## Rattus norvegicus Dusp3 (Dual specificity protein phosphatase)

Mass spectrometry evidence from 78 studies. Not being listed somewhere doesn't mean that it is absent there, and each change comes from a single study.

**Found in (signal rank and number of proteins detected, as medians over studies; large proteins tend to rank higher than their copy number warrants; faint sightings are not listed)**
  cerebral cortex; no. 410 of 3900 (1 study)
  cerebellar white matter; no. 600 of 4900 (1 study)
  left ventricle; no. 800 of 5400 (1 study)
  right atrium; no. 1000 of 5700 (1 study)
  hippocampus; no. 900 of 4200 (10 studies, middle half 780 to 1200)
  neocortex; no. 790 of 3300 (1 study)
  right ventricle; no. 1000 of 5300 (1 study)
  cultured neuronal cells; no. 1100 of 6300 (1 study)
  left atrium; no. 1100 of 5600 (1 study)
  cerebellum molecular layer; no. 1100 of 5100 (1 study)
  medial amygdala; no. 1000 of 4500 (1 study)
  plantaris muscle; no. 550 of 1100 (1 study)
  brain; no. 960 of 3300 (5 studies, 540 to 1200)
  heart; no. 1100 of 4200 (9 studies, middle half 930 to 1400)
  nucleus accumbens; no. 1300 of 5900 (2 studies, 1000 to 1600)
  visual cortex; no. 760 of 1900 (1 study)
  trigeminal ganglion; no. 1200 of 4800 (1 study)
  frontal cortex; no. 1400 of 5800 (2 studies, 400 to 2300)
  heart left ventricle; no. 1000 of 3300 (4 studies, 850 to 1200)
  liver; no. 1200 of 3700 (7 studies, 400 to 2500)
  Sertoli cells; no. 1400 of 4400 (1 study)
  kidney; no. 1600 of 6200 (4 studies, 1200 to 2000)
  spinal cord; no. 1800 of 6700 (2 studies, 1000 to 2600)
  INS-1E cells; no. 1800 of 6300 (2 studies, 1300 to 2300)
  lung; no. 2000 of 7600 (2 studies, 1800 to 2200)
  astrocytes; no. 1400 of 3700 (1 study)
  spinal dorsal horn; no. 940 of 1700 (1 study)
  colon; no. 980 of 1800 (1 study)
  skeletal muscle; no. 1400 of 3400 (1 study)
  oligodendrocyte precursor cells; no. 1400 of 3400 (1 study)
  cardiomyocytes; no. 1700 of 4000 (3 studies, 1200 to 2000)
  NR8383 cells; no. 2100 of 6000 (1 study)
  glomerulus; no. 2400 of 6200 (1 study)
  primary hepatocytes; no. 1400 of 2200 (1 study)
  medial prefrontal cortex; no. 2100 of 4500 (1 study)
  kidney tubules; no. 2500 of 5900 (1 study)
  primitive heart tube; no. 2800 of 7100 (1 study)
  PC12 cells; no. 2000 of 3700 (2 studies, 2000 to 2100)
  prostate; no. 2100 of 3900 (1 study)
  spermatids; no. 2200 of 4200 (1 study)
  neurointermediate lobe of pituitary; no. 2900 of 7400 (2 studies, 2900 to 3000)
  INS-1 cells; no. 2400 of 5000 (1 study)
  cardiac fibroblasts; no. 1900 of 2800 (1 study)
  spermatocytes; no. 2500 of 4300 (1 study)
  bone marrow mesenchymal stromal cells; no. 3500 of 7300 (1 study)
  cortical neurons; no. 3000 of 4700 (1 study)
  heart primordium; no. 4900 of 7200 (1 study)

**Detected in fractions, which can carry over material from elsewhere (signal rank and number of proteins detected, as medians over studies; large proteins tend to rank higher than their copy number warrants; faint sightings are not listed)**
  striatum, membranes; no. 580 of 2400 (1 study)
  INS-1E cells, cytoplasm; no. 1100 of 6800 (1 study)
  cultured neuronal cells, culture medium; no. 820 of 2900 (1 study)
  hippocampus, synaptoneurosomes; no. 1100 of 3800 (1 study)

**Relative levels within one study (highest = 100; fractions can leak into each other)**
  skeletal muscle 100, lung 76, kidney 68, testis 19
  microvascular fragment spheroids 100, angiotumoroids 62, tumor cell spheroids 46
  fractions of INS-1E cells: cytoplasm 100, whole 29, nucleus 1, membranes 1

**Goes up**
  myocardial infarction vs sham operation, 15 days after operation [heart tissue of rats]: 1.5-fold (n=3)
  3 days of differentiation vs undifferentiated myoblasts [membrane-enriched fraction of rat L6 myoblast cell line differentiated into myotubes]: 1.5-fold (n=3)
  7-day myotubes vs undifferentiated myoblasts [membrane-enriched fraction of rat L6 myoblast cell line differentiated into myotubes]: 2.3-fold (n=3)
  Tbx18 transduction vs GFP transduction [neonatal rat ventricular myocytes in culture]: 1.3-fold (n=5)

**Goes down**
  angiotumoroid (tumor cells plus microvascular fragments) vs microvascular fragment spheroid [angiotumoroids of primary rat breast tumor cells co-cultured with adipose-derived microvascular fragments in low-attachment culture vs spheroids of rat adipose-derived microvascular fragments grown in low-attachment culture]: 1.6-fold (n=4)
  TNBS-induced ulcerative colitis vs untreated control [colon tissue of rats]: 1.5-fold (n=3)

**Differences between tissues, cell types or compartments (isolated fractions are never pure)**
  defect callus with scaffold vs contralateral bone, diabetic rats, 21 days [femoral bone tissue of rats]: 1.4-fold higher (n=4)
  cytoplasm vs total lysate [Rattus norvegicus INS-1E cells]: 2.4-fold higher (n=3)
  membrane fraction vs total lysate [Rattus norvegicus INS-1E cells]: 37-fold lower (n=3)
  nucleus vs total lysate [Rattus norvegicus INS-1E cells]: 20-fold lower (n=3)
  left atrium vs left ventricle [heart tissue of rats]: 1.7-fold lower (n=3)
  leg muscle vs kidney [Rattus norvegicus]: 1.6-fold higher (n=4)
  testis vs kidney [Rattus norvegicus]: 3.5-fold lower (n=4)